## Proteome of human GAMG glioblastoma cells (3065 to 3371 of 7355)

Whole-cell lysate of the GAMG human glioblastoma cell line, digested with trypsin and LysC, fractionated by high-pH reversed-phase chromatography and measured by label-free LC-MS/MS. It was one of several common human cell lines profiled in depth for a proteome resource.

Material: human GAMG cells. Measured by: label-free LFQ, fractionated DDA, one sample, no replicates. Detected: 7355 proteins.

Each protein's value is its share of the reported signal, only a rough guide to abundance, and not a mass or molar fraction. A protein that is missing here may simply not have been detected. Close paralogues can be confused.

3065. CCNB1 — 32 ppm
3066. EIF4E2 — 32 ppm
3067. SPC25 — 32 ppm
3068. UBAP2 — 32 ppm
3069. MAPKAPK2 — 32 ppm
3070. CC2D1B — 32 ppm
3071. CIAO1 — 32 ppm
3072. MALT1 — 32 ppm
3073. POLR1D — 32 ppm
3074. ERGIC2 — 32 ppm
3075. MED12 — 32 ppm
3076. EPB41L1 — 32 ppm
3077. RRAGA — 32 ppm
3078. TCEAL4 — 31 ppm
3079. NDUFS6 — 31 ppm
3080. ABCB7 — 31 ppm
3081. HELLS — 31 ppm
3082. MRPS30 — 31 ppm
3083. RGS10 — 31 ppm
3084. MAGEA6/MAGEA2 — 31 ppm
3085. DCTN6 — 31 ppm
3086. VAV2 — 31 ppm
3087. UBASH3B — 31 ppm
3088. Q96DP0 cDNA FLJ31479 fis, clone NT2NE2001634, moderately similar to NADH-UBIQUINONE OXIDOREDUCTASE 9 KD SUBUNIT — 31 ppm
3089. RABGGTB — 31 ppm
3090. RBM34 — 31 ppm
3091. SMARCD1 — 31 ppm
3092. SHCBP1 — 31 ppm
3093. ARHGAP5 — 31 ppm
3094. NUBP1 — 31 ppm
3095. POM121C — 31 ppm
3096. TCAF1 — 31 ppm
3097. TATDN1 — 31 ppm
3098. NUDT9 — 31 ppm
3099. PRAF2 — 31 ppm
3100. CCNK — 31 ppm
3101. COG2 — 31 ppm
3102. EGLN1 — 31 ppm
3103. THOC6 — 31 ppm
3104. MLH1 — 31 ppm
3105. CRYZL1 — 31 ppm
3106. TRAFD1 — 31 ppm
3107. NPC1 — 31 ppm
3108. KANK2 — 31 ppm
3109. COG5 — 31 ppm
3110. KIAA1217 — 31 ppm
3111. BLOC1S2 — 31 ppm
3112. MRPS10 — 31 ppm
3113. CHM — 31 ppm
3114. SLC25A4 — 31 ppm
3115. FRG1 — 31 ppm
3116. ARHGEF18 — 31 ppm
3117. VPS52 — 31 ppm
3118. MAPKAPK3 — 31 ppm
3119. DPF2 — 31 ppm
3120. FDX1 — 31 ppm
3121. CAPN7 — 31 ppm
3122. TAX1BP3 — 31 ppm
3123. PURA — 31 ppm
3124. RBPMS — 31 ppm
3125. CTSL — 31 ppm
3126. KLC4 — 31 ppm
3127. NT5DC2 — 31 ppm
3128. DNAJB12 — 31 ppm
3129. SUPV3L1 — 31 ppm
3130. NSA2 — 31 ppm
3131. EMC3 — 31 ppm
3132. VIRMA — 31 ppm
3133. RALB — 30 ppm
3134. THOC5 — 30 ppm
3135. SMG1 — 30 ppm
3136. CDC16 — 30 ppm
3137. PLEKHA5 — 30 ppm
3138. LRRC20 — 30 ppm
3139. CRLF3 — 30 ppm
3140. RABEPK — 30 ppm
3141. APLP2 — 30 ppm
3142. NECAP2 — 30 ppm
3143. TXNRD2 — 30 ppm
3144. ERLIN1 — 30 ppm
3145. ALKBH5 — 30 ppm
3146. POLR2E — 30 ppm
3147. NDUFC2/NDUFC2-KCTD14 — 30 ppm
3148. GRK2 — 30 ppm
3149. RNF181 — 30 ppm
3150. MRPL40 — 30 ppm
3151. RAPH1 — 30 ppm
3152. ZC3H11A — 30 ppm
3153. ATR — 30 ppm
3154. RWDD1 — 30 ppm
3155. RAB5B — 30 ppm
3156. VPS16 — 30 ppm
3157. MYCBP2 — 30 ppm
3158. AAR2 — 30 ppm
3159. GLB1 — 30 ppm
3160. TMEM245 — 30 ppm
3161. BAX — 30 ppm
3162. COX7C — 30 ppm
3163. TMEM30A — 30 ppm
3164. ARFIP1 — 30 ppm
3165. SUZ12 — 30 ppm
3166. SERINC1 — 30 ppm
3167. PHF3 — 30 ppm
3168. MPP2 — 30 ppm
3169. EMC7 — 30 ppm
3170. TTI1 — 30 ppm
3171. AVL9 — 29 ppm
3172. IRF2BP1 — 29 ppm
3173. MED1 — 29 ppm
3174. TAOK3 — 29 ppm
3175. METTL1 — 29 ppm
3176. STXBP2 — 29 ppm
3177. PTRH2 — 29 ppm
3178. HPS3 — 29 ppm
3179. MRPS31 — 29 ppm
3180. NDUFB11 — 29 ppm
3181. COMMD3-BMI1 — 29 ppm
3182. DDX31 — 29 ppm
3183. SNX17 — 29 ppm
3184. MRPL14 — 29 ppm
3185. PMM2 — 29 ppm
3186. PPP1R12C — 29 ppm
3187. TEX10 — 29 ppm
3188. GNAO1 — 29 ppm
3189. BUB1B — 29 ppm
3190. CHMP5 — 29 ppm
3191. TRAM1 — 29 ppm
3192. TRIP4 — 29 ppm
3193. ATG9A — 29 ppm
3194. EIF4EBP1 — 29 ppm
3195. PPP4R3B — 29 ppm
3196. FASTKD2 — 29 ppm
3197. B7Z4U9 Calpastatin — 29 ppm
3198. ARHGEF40 — 29 ppm
3199. DKFZp667P103 — 29 ppm
3200. GNL3L — 29 ppm
3201. BPHL — 29 ppm
3202. METTL13 — 29 ppm
3203. ZZEF1 — 29 ppm
3204. SIPA1L3 — 29 ppm
3205. HACD2 — 29 ppm
3206. SMAD4 — 29 ppm
3207. SFSWAP — 29 ppm
3208. ALG5 — 29 ppm
3209. SAAL1 — 29 ppm
3210. LSM14A — 29 ppm
3211. SLC4A2 — 29 ppm
3212. DNAJB4 — 29 ppm
3213. ERCC2 — 29 ppm
3214. EIPR1 — 29 ppm
3215. UPF3B — 29 ppm
3216. ZNF185 — 28 ppm
3217. TRADD — 28 ppm
3218. RRP15 — 28 ppm
3219. HPF1 — 28 ppm
3220. KMT2C — 28 ppm
3221. DCBLD2 — 28 ppm
3222. HS2ST1 — 28 ppm
3223. MCU — 28 ppm
3224. HAUS6 — 28 ppm
3225. DCUN1D1 — 28 ppm
3226. SNX15 — 28 ppm
3227. TRIM26 — 28 ppm
3228. ATP2C1 — 28 ppm
3229. RNF214 — 28 ppm
3230. STAT5A — 28 ppm
3231. ZFP91 — 28 ppm
3232. GTF2B — 28 ppm
3233. VPS13A — 28 ppm
3234. PRCP — 28 ppm
3235. NFU1 — 28 ppm
3236. EED — 28 ppm
3237. SNX7 — 28 ppm
3238. DUS3L — 28 ppm
3239. NDUFB5 — 28 ppm
3240. PUDP — 28 ppm
3241. NUSAP1 — 28 ppm
3242. ENDOD1 — 28 ppm
3243. GABPA — 28 ppm
3244. FLYWCH2 — 28 ppm
3245. RBL1 — 28 ppm
3246. MRPL16 — 28 ppm
3247. INCENP — 28 ppm
3248. NUP58 — 28 ppm
3249. RBM6 — 28 ppm
3250. MECP2 — 28 ppm
3251. SAP18 — 28 ppm
3252. DBT — 28 ppm
3253. AHR — 28 ppm
3254. KGD4 — 28 ppm
3255. NCBP2 — 28 ppm
3256. DDX51 — 27 ppm
3257. MAP7D3 — 27 ppm
3258. SETD3 — 27 ppm
3259. DYNLT3 — 27 ppm
3260. PNPLA6 — 27 ppm
3261. FECH — 27 ppm
3262. SH3PXD2B — 27 ppm
3263. YIPF5 — 27 ppm
3264. FMNL1 — 27 ppm
3265. DENND4C — 27 ppm
3266. POMP — 27 ppm
3267. TBC1D10B — 27 ppm
3268. NDUFB9 — 27 ppm
3269. CDC40 — 27 ppm
3270. SLC30A9 — 27 ppm
3271. CLPTM1L — 27 ppm
3272. NDUFAF4 — 27 ppm
3273. MGAT4A — 27 ppm
3274. RCC1L — 27 ppm
3275. PANK2 — 27 ppm
3276. RRP7A — 27 ppm
3277. NADK2 — 27 ppm
3278. HUS1 — 27 ppm
3279. DRAP1 — 27 ppm
3280. SPTLC2 — 27 ppm
3281. ZWILCH — 27 ppm
3282. SLC12A4 — 27 ppm
3283. H6PD — 27 ppm
3284. MBLAC2 — 27 ppm
3285. HECTD3 — 27 ppm
3286. INTS4 — 27 ppm
3287. NCDN — 27 ppm
3288. FN3KRP — 27 ppm
3289. LCMT1 — 27 ppm
3290. NDUFA7 — 27 ppm
3291. RAB23 — 27 ppm
3292. GPAA1 — 27 ppm
3293. ARMCX3 — 27 ppm
3294. RABGEF1 — 27 ppm
3295. CNOT2 — 27 ppm
3296. OTULIN — 27 ppm
3297. COX17 — 27 ppm
3298. RBM42 — 27 ppm
3299. ARID1B — 27 ppm
3300. RBM26 — 27 ppm
3301. QSER1 — 27 ppm
3302. ARMC10 — 27 ppm
3303. MIX23 — 27 ppm
3304. MPHOSPH8 — 27 ppm
3305. HEXIM1 — 27 ppm
3306. DNAJB6 — 27 ppm
3307. CASP1 — 27 ppm
3308. H1-0 — 27 ppm
3309. TNPO2 — 27 ppm
3310. PPIC — 26 ppm
3311. SOWAHC — 26 ppm
3312. ORC4 — 26 ppm
3313. PPP1CC — 26 ppm
3314. QRICH1 — 26 ppm
3315. GADD45GIP1 — 26 ppm
3316. IFT27 — 26 ppm
3317. IMP3 — 26 ppm
3318. VPS53 — 26 ppm
3319. VPS36 — 26 ppm
3320. CTDP1 — 26 ppm
3321. BCKDHA — 26 ppm
3322. CDCA8 — 26 ppm
3323. TRAPPC5 — 26 ppm
3324. LEMD3 — 26 ppm
3325. SCAF11 — 26 ppm
3326. OSBPL3 — 26 ppm
3327. PPP4R3A — 26 ppm
3328. FAM234A — 26 ppm
3329. EXOC6B — 26 ppm
3330. PTPRF — 26 ppm
3331. ALG13 — 26 ppm
3332. GOLPH3 — 26 ppm
3333. MRPS17 — 26 ppm
3334. CARD19 — 26 ppm
3335. LYPLAL1 — 26 ppm
3336. PAAF1 — 26 ppm
3337. PARD3 — 26 ppm
3338. TMEM201 — 26 ppm
3339. MRRF — 26 ppm
3340. S100A16 — 26 ppm
3341. DAG1 — 26 ppm
3342. PFKFB4 — 26 ppm
3343. AKAP8L — 26 ppm
3344. MKLN1 — 26 ppm
3345. PKN1 — 26 ppm
3346. TCF25 — 26 ppm
3347. RNF31 — 26 ppm
3348. FAM136A — 26 ppm
3349. MICAL1 — 26 ppm
3350. MMGT1 — 26 ppm
3351. SCO1 — 26 ppm
3352. AGPAT5 — 25 ppm
3353. RFK — 25 ppm
3354. RCL1 — 25 ppm
3355. SNAPIN — 25 ppm
3356. FUT8 — 25 ppm
3357. LRCH3 — 25 ppm
3358. RIPK4 — 25 ppm
3359. GHITM — 25 ppm
3360. NT5DC3 — 25 ppm
3361. SORBS3 — 25 ppm
3362. ARHGEF12 — 25 ppm
3363. PLCB4 — 25 ppm
3364. SYNRG — 25 ppm
3365. UBA5 — 25 ppm
3366. RAB13 — 25 ppm
3367. MRPL9 — 25 ppm
3368. VTI1B — 25 ppm
3369. RBM15 — 25 ppm
3370. PUM2 — 25 ppm
3371. NDUFS5 — 25 ppm